== Homo sapiens Urotensin-2 (UTS2) ==

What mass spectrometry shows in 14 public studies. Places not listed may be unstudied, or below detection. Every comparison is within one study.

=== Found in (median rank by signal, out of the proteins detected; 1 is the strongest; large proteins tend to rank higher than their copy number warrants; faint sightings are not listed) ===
- iPSC-derived neural stem cells (Homo sapiens with Dengue virus)  no. 300 of 1500 (1 study)
- iPSC-derived neural stem cells  no. 370 of 1500 (1 study)
- iPSC-derived neural stem cells (Homo sapiens with Zika virus)  no. 460 of 1500 (1 study)
- Ewing sarcoma cells  no. 1000 of 7300 (1 study)
- RPMI 8226 cells  no. 2600 of 4900 (1 study)
- KMS-34 cells  no. 3100 of 4700 (1 study)

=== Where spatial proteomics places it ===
- nucleus (UniProt gives secreted)  NCI-H1568 cells, NCI-H1975 cells, NCI-H2009 cells, NCI-H727 cells
- nucleosol (UniProt gives secreted)  HCC827 cells, MCF7 cells, NCI-H322 cells

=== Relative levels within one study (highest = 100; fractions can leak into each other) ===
- BT-549 cells 100, HCC1569 cells 78, HCC1187 cells 70, HCC1937 cells 69, down to LCC2 cells 40
- TANOUE cells 100, CCRF-SB cells 80, TALL-104 cells 79, MOLT-16 cells 74, down to MOLT-14 cells 33

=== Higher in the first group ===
- human A673 Ewing sarcoma cells with doxycycline-inducible EWSR1-FLI1 shRNA | doxycycline-induced EWSR1-FLI1 knockdown vs untreated | 1.6-fold (n=3)
- human Ff-I01 iPSCs differentiated into hepatocyte-like cells in 2D culture | day 4 of differentiation vs day 0 iPSCs | 2.2-fold (n=2)
- human Ff-I01 iPSCs differentiated into hepatocyte-like cells in 2D culture | day 7 of differentiation vs day 0 iPSCs | 2-fold (n=3)
- human Ff-I01 iPSCs differentiated into hepatocyte-like cells in 2D culture | day 9 of differentiation vs day 0 iPSCs | 1.5-fold (n=3)
- human Ff-I01 iPSCs differentiated into hepatocyte-like cells in 2D culture | day 11 of differentiation vs day 0 iPSCs | 2.2-fold (n=3); this study has 3 more such comparisons
- pancreatic cells differentiated in vitro from human embryonic stem cell line HUES8 | day 59 duct-like organoids vs day 13 pancreatic progenitors | 2.7-fold (n=3)

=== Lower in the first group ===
- human A549 lung adenocarcinoma cells pre-treated with interferon alpha | RTCB knockout vs non-targeting control, both pre-treated with interferon alpha | 1.5-fold (n=4)
- human RPE1 cells arrested in G1 with palbociclib | enlarged cells vs contact-inhibited cells, both in palbociclib for 6 days | 1.4-fold (n=3)

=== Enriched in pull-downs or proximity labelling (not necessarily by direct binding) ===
- human L3.6pl pancreatic cancer cells | 3D spheroids (tumor-initiating cell enriched) vs 2D culture | 1.3-fold (n=2)

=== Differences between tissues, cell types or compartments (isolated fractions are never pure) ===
- Homo sapiens CD4+ T cells | membrane/organelle fraction vs cytosol, resting cells | 2.2-fold higher (n=3)